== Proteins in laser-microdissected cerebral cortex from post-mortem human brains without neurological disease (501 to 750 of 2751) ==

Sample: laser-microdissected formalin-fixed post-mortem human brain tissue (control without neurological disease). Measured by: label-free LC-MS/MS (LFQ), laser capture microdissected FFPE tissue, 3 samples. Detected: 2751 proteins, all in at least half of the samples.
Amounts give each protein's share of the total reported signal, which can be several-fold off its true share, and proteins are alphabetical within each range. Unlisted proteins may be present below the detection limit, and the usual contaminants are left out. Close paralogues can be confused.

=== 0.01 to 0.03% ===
gene name	accession	protein name
AAK1	Q2M2I8	AP2-associated protein kinase 1
ACAP1	Q15027	Arf-GAP with coiled-coil, ANK repeat and PH domain-containing protein 1
ACO1	P21399	Cytoplasmic aconitate hydratase
ACOT13	Q9NPJ3	Acyl-coenzyme A thioesterase 13
ACOX3	O15254	Peroxisomal acyl-coenzyme A oxidase 3
ACP1	P24666	Low molecular weight phosphotyrosine protein phosphatase
ACTN2	P35609	Alpha-actinin-2
ACTN4	O43707	Alpha-actinin-4
ACTR2	P61160	Actin-related protein 2
ACTR3	P61158	Actin-related protein 3
ACYP2	P14621	Acylphosphatase-2
ADD3	Q9UEY8	Gamma-adducin
ADH5	P11766	Alcohol dehydrogenase class-3
AHCY	P23526	Adenosylhomocysteinase
AK4	P27144	Adenylate kinase 4, mitochondrial
AKR1A1	P14550	Aldo-keto reductase family 1 member A1
ALDH4A1	P30038	Delta-1-pyrroline-5-carboxylate dehydrogenase, mitochondrial
ALDH7A1	P49419	Alpha-aminoadipic semialdehyde dehydrogenase
AP1S1	P61966	AP-1 complex subunit sigma-1A
AP2A2	O94973	AP-2 complex subunit alpha-2
AP3B2	Q13367	AP-3 complex subunit beta-2
ARPC1A	Q92747	Actin-related protein 2/3 complex subunit 1A
ATCAY	Q86WG3	Caytaxin
ATP2B3	Q16720	Plasma membrane calcium-transporting ATPase 3
ATP5ME	P56385	ATP synthase F(0) complex subunit e, mitochondrial
ATP5MF	P56134	ATP synthase F(0) complex subunit f, mitochondrial
ATP5MG	O75964	ATP synthase F(0) complex subunit g, mitochondrial
ATP5PF	P18859	ATP synthase peripheral stalk subunit F6, mitochondrial
ATP6AP1	Q15904	V-type proton ATPase subunit S1
ATP8A1	Q9Y2Q0	Phospholipid-transporting ATPase IA
AUH	Q13825	Methylglutaconyl-CoA hydratase, mitochondrial
BRK1	Q8WUW1	Protein BRICK1
BSG	P35613	Basigin
C3	P01024	Complement C3
CACNA2D1	P54289	Voltage-dependent calcium channel subunit alpha-2/delta-1
CADM1	Q9BY67	Cell adhesion molecule 1
CADM4	Q8NFZ8	Cell adhesion molecule 4
CADPS	Q9ULU8	Calcium-dependent secretion activator 1
CALB2	P22676	Calretinin
CALR	P27797	Calreticulin
CAMK2D	Q13557	Calcium/calmodulin-dependent protein kinase type II subunit delta
CAND1	Q86VP6	Cullin-associated NEDD8-dissociated protein 1
CANX	P27824	Calnexin
CAPZB	P47756	F-actin-capping protein subunit beta
CCT5	P48643	T-complex protein 1 subunit epsilon
CCT6A	P40227	T-complex protein 1 subunit zeta
CD59	P13987	CD59 glycoprotein
CD9	P21926	CD9 antigen
CDC37	Q16543	Hsp90 co-chaperone Cdc37
CDC42	P60953	Cell division control protein 42 homolog
CHCHD3	Q9NX63	MICOS complex subunit MIC19
CHL1	O00533	Neural cell adhesion molecule L1-like protein
CISD1	Q9NZ45	CDGSH iron-sulfur domain-containing protein 1
CNTNAP1	P78357	Contactin-associated protein 1
CORO2B	Q9UQ03	Coronin-2B
COX6B1	P14854	Cytochrome c oxidase subunit 6B1
COX7A2	P14406	Cytochrome c oxidase subunit 7A2, mitochondrial
CPLX2	Q6PUV4	Complexin-2
CPNE6	O95741	Copine-6
CRIP2	P52943	Cysteine-rich protein 2
CSRP1	P21291	Cysteine and glycine-rich protein 1
CST3	P01034	Cystatin-C
CTBP1	Q13363	C-terminal-binding protein 1
CTNNA2	P26232	Catenin alpha-2
CUTA	O60888	Protein CutA
CYRIB	Q9NUQ9	CYFIP-related Rac1 interactor B
DCTN2	Q13561	Dynactin subunit 2
DDB1	Q16531	DNA damage-binding protein 1
DDT/DDTL	P30046	D-dopachrome decarboxylase
DECR1	Q16698	2,4-dienoyl-CoA reductase [(3E)-enoyl-CoA-producing], mitochondrial
DMXL2	Q8TDJ6	DmX-like protein 2
DNAJC6	O75061	Auxilin
DNM2	P50570	Dynamin-2
DYNLL1	P63167	Dynein light chain 1, cytoplasmic
DYNLRB1/DYNLRB2	Q9NP97	Dynein light chain roadblock-type 1
ECHS1	P30084	Enoyl-CoA hydratase, mitochondrial
EFHD2	Q96C19	EF-hand domain-containing protein D2
EIF4H	Q15056	Eukaryotic translation initiation factor 4H
EIF5A/EIF5A2/EIF5AL1	P63241	Eukaryotic translation initiation factor 5A-1
ELAVL4	P26378	ELAV-like protein 4
ENOPH1	Q9UHY7	Enolase-phosphatase E1
EPDR1	Q9UM22	Mammalian ependymin-related protein 1
ERP44	Q9BS26	Endoplasmic reticulum resident protein 44
ESD	P10768	S-formylglutathione hydrolase
ETFA	P13804	Electron transfer flavoprotein subunit alpha, mitochondrial
FABP5	Q01469	Fatty acid-binding protein 5
FARSA	Q9Y285	Phenylalanine--tRNA ligase alpha subunit
FARSB	Q9NSD9	Phenylalanine--tRNA ligase beta subunit
FLOT1	O75955	Flotillin-1
GANAB	Q14697	Neutral alpha-glucosidase AB
GDAP1	Q8TB36	Ganglioside-induced differentiation-associated protein 1
GET3	O43681	ATPase GET3
GJA1	P17302	Gap junction alpha-1 protein
GLOD4	Q9HC38	Glyoxalase domain-containing protein 4
GNAS	Q5JWF2	Guanine nucleotide-binding protein G(s) subunit alpha isoforms XLas
GNAZ	P19086	Guanine nucleotide-binding protein G(z) subunit alpha
GPD2	P43304	Glycerol-3-phosphate dehydrogenase, mitochondrial
GPX1	P07203	Glutathione peroxidase 1
GRB2	P62993	Growth factor receptor-bound protein 2
GRHPR	Q9UBQ7	Glyoxylate reductase/hydroxypyruvate reductase
GRIA2	P42262	Glutamate receptor 2
GRIPAP1	Q4V328	GRIP1-associated protein 1
GSS	P48637	Glutathione synthetase
GSTM2	P28161	Glutathione S-transferase Mu 2
GUK1	Q16774	Guanylate kinase
H2AC6/H2AC25/H2AC4	Q93077	Histone H2A type 1-C
H2AX	P16104	Histone H2AX
H2BC12L/H2BC4/H2BC12/…	P57053	Histone H2B type F-S
HADHA	P40939	Trifunctional enzyme subunit alpha, mitochondrial
HNRNPA3	P51991	Heterogeneous nuclear ribonucleoprotein A3
HNRNPD	Q14103	Heterogeneous nuclear ribonucleoprotein D0
HNRNPR	O43390	Heterogeneous nuclear ribonucleoprotein R
HNRNPU	Q00839	Heterogeneous nuclear ribonucleoprotein U
HP	P00738	Haptoglobin
HSPA2	P54652	Heat shock-related 70 kDa protein 2
HSPH1	Q92598	Heat shock protein 105 kDa
ICAM5	Q9UMF0	Intercellular adhesion molecule 5
IGHG1	P01857	Immunoglobulin heavy constant gamma 1
IMPA1	P29218	Inositol monophosphatase 1
IQSEC1	Q6DN90	IQ motif and SEC7 domain-containing protein 1
ISOC2	Q96AB3	Isochorismatase domain-containing protein 2
KGD4	P82909	Alpha-ketoglutarate dehydrogenase component 4
KPNB1	Q14974	Importin subunit beta-1
KRAS	P01116	GTPase KRas
LETM1	O95202	Mitochondrial proton/calcium exchanger protein
LIN7A	O14910	Protein lin-7 homolog A
LMNA	P02545	Prelamin-A/C
LRPPRC	P42704	Leucine-rich PPR motif-containing protein, mitochondrial
MAOA	P21397	Amine oxidase [flavin-containing] A
MAPRE2	Q15555	Microtubule-associated protein RP/EB family member 2
MATR3	P43243	Matrin-3
ME3	Q16798	NADP-dependent malic enzyme, mitochondrial
MGST3	O14880	Glutathione S-transferase 3, mitochondrial
MOBP	Q13875	Myelin-associated oligodendrocyte basic protein
MSN	P26038	Moesin
MTCH2	Q9Y6C9	Mitochondrial carrier homolog 2
NCAM2	O15394	Neural cell adhesion molecule 2
NCEH1	Q6PIU2	Neutral cholesterol ester hydrolase 1
NDRG4	Q9ULP0	Protein NDRG4
NDUFA10	O95299	NADH dehydrogenase [ubiquinone] 1 alpha subcomplex subunit 10, mitochondrial
NDUFA11	Q86Y39	NADH dehydrogenase [ubiquinone] 1 alpha subcomplex subunit 11
NDUFA12	Q9UI09	NADH dehydrogenase [ubiquinone] 1 alpha subcomplex subunit 12
NDUFA4	O00483	Cytochrome c oxidase subunit NDUFA4
NDUFA5	Q16718	NADH dehydrogenase [ubiquinone] 1 alpha subcomplex subunit 5
NDUFAF2	Q8N183	NADH dehydrogenase [ubiquinone] 1 alpha subcomplex assembly factor 2
NDUFB3	O43676	NADH dehydrogenase [ubiquinone] 1 beta subcomplex subunit 3
NDUFB6	O95139	NADH dehydrogenase [ubiquinone] 1 beta subcomplex subunit 6
NDUFC2/NDUFC2-KCTD14	O95298	NADH dehydrogenase [ubiquinone] 1 subunit C2
NDUFS5	O43920	NADH dehydrogenase [ubiquinone] iron-sulfur protein 5
NDUFS6	O75380	NADH dehydrogenase [ubiquinone] iron-sulfur protein 6, mitochondrial
NECAB2	Q7Z6G3	N-terminal EF-hand calcium-binding protein 2
NFS1	Q9Y697	Cysteine desulfurase
NHERF1	O14745	Na(+)/H(+) exchange regulatory cofactor NHE-RF1
NONO	Q15233	Non-POU domain-containing octamer-binding protein
NPM1	P06748	Nucleophosmin
NPTX1	Q15818	Neuronal pentraxin-1
NTM	Q9P121	Neurotrimin
NTRK3	Q16288	NT-3 growth factor receptor
NUTF2	P61970	Nuclear transport factor 2
OGT	O15294	UDP-N-acetylglucosamine--peptide N-acetylglucosaminyltransferase 110 kDa subunit
OLA1	Q9NTK5	Obg-like ATPase 1
PADI2	Q9Y2J8	Protein-arginine deiminase type-2
PAFAH1B2	P68402	Platelet-activating factor acetylhydrolase IB subunit alpha2
PCBP1	Q15365	Poly(rC)-binding protein 1
PCBP2	Q15366	Poly(rC)-binding protein 2
PDCD6	O75340	Programmed cell death protein 6
PFKL	P17858	ATP-dependent 6-phosphofructokinase, liver type
PGD	P52209	6-phosphogluconate dehydrogenase, decarboxylating
PGRMC1	O00264	Membrane-associated progesterone receptor component 1
PLLP	Q9Y342	Plasmolipin
PPP1CB	P62140	Serine/threonine-protein phosphatase PP1-beta catalytic subunit
PPP2CA/PPP2CB	P67775	Serine/threonine-protein phosphatase 2A catalytic subunit alpha isoform
PPP3CB	P16298	Serine/threonine-protein phosphatase 2B catalytic subunit beta isoform
PPT1	P50897	Palmitoyl-protein thioesterase 1
PRKCB	P05771	Protein kinase C beta type
PRNP	P04156	Major prion protein
PRPS1	P60891	Ribose-phosphate pyrophosphokinase 1
PSAT1	Q9Y617	Phosphoserine aminotransferase
PSMB6	P28072	Proteasome subunit beta type-6
PTGDS	P41222	Prostaglandin-H2 D-isomerase
PTPA	Q15257	Serine/threonine-protein phosphatase 2A activator
RAB10	P61026	Ras-related protein Rab-10
RAB11B/RAB11A	Q15907	Ras-related protein Rab-11B
RAB14	P61106	Ras-related protein Rab-14
RAB6A	P20340	Ras-related protein Rab-6A
RAP1GDS1	P52306	Rap1 GTPase-GDP dissociation stimulator 1
RHOA	P61586	Transforming protein RhoA
RIDA	P52758	2-iminobutanoate/2-iminopropanoate deaminase
ROGDI	Q9GZN7	Protein rogdi homolog
RPH3A	Q9Y2J0	Rabphilin-3A
RPL10A	P62906	Large ribosomal subunit protein uL1
RPL12	P30050	Large ribosomal subunit protein uL11
RPL13	P26373	Large ribosomal subunit protein eL13
RPL14	P50914	Large ribosomal subunit protein eL14
RPL15	P61313	Large ribosomal subunit protein eL15
RPL22	P35268	Large ribosomal subunit protein eL22
RPL27A	P46776	Large ribosomal subunit protein uL15
RPL3	P39023	Large ribosomal subunit protein uL3
RPL31	P62899	Large ribosomal subunit protein eL31
RPL4	P36578	Large ribosomal subunit protein uL4
RPS11	P62280	Small ribosomal subunit protein uS17
RPS13	P62277	Small ribosomal subunit protein uS15
RPS16	P62249	Small ribosomal subunit protein uS9
RPS2	P15880	Small ribosomal subunit protein uS5
RPS20	P60866	Small ribosomal subunit protein uS10
RPS26/RPS26P11	P62854	Small ribosomal subunit protein eS26
RPS4X	P62701	Small ribosomal subunit protein eS4, X isoform
RPS9	P46781	Small ribosomal subunit protein uS4
RTN3	O95197	Reticulon-3
RUFY3	Q7L099	Protein RUFY3
SCCPDH	Q8NBX0	Saccharopine dehydrogenase-like oxidoreductase
SFPQ	P23246	Splicing factor, proline- and glutamine-rich
SFXN3	Q9BWM7	Sideroflexin-3
SGSM1	Q2NKQ1	Small G protein signaling modulator 1
SH3GLB2	Q9NR46	Endophilin-B2
SLC12A5	Q9H2X9	Solute carrier family 12 member 5
SLC1A4	P43007	Neutral amino acid transporter A
SLC25A4	P12235	ADP/ATP translocase 1
SLC25A5	P05141	ADP/ATP translocase 2
SLC2A3/SLC2A14	P11169	Solute carrier family 2, facilitated glucose transporter member 3
SLC8A2	Q9UPR5	Sodium/calcium exchanger 2
SNTA1	Q13424	Alpha-1-syntrophin
SNX3	O60493	Sorting nexin-3
SRSF3	P84103	Serine/arginine-rich splicing factor 3
STIP1	P31948	Stress-induced-phosphoprotein 1
STMN2	Q93045	Stathmin-2
SUCLG1	P53597	Succinate--CoA ligase [ADP/GDP-forming] subunit alpha, mitochondrial
SYNPO	Q8N3V7	Synaptopodin
TALDO1	P37837	Transaldolase
TMEM30A	Q9NV96	Cell cycle control protein 50A
TMSB10	P63313	Thymosin beta-10
TOLLIP	Q9H0E2	Toll-interacting protein
TOM1L2	Q6ZVM7	TOM1-like protein 2
TOMM70	O94826	Mitochondrial import receptor subunit TOM70
TPP1	O14773	Tripeptidyl-peptidase 1
TPT1	P13693	Translationally-controlled tumor protein
TRAP1	Q12931	Heat shock protein 75 kDa, mitochondrial
TTYH1	Q9H313	Protein tweety homolog 1
TUBA8	Q9NY65	Tubulin alpha-8 chain
TXNRD1	Q16881	Thioredoxin reductase 1, cytoplasmic
UBR4	Q5T4S7	E3 ubiquitin-protein ligase UBR4
ULK3	Q6PHR2	Serine/threonine-protein kinase ULK3
USP5	P45974	Ubiquitin carboxyl-terminal hydrolase 5
VAPA	Q9P0L0	Vesicle-associated membrane protein-associated protein A
VAPB	O95292	Vesicle-associated membrane protein-associated protein B/C
VAT1	Q99536	Synaptic vesicle membrane protein VAT-1 homolog
VAT1L	Q9HCJ6	Synaptic vesicle membrane protein VAT-1 homolog-like
VPS29	Q9UBQ0	Vacuolar protein sorting-associated protein 29
VTA1	Q9NP79	Vacuolar protein sorting-associated protein VTA1 homolog
WASF1	Q92558	Actin-binding protein WASF1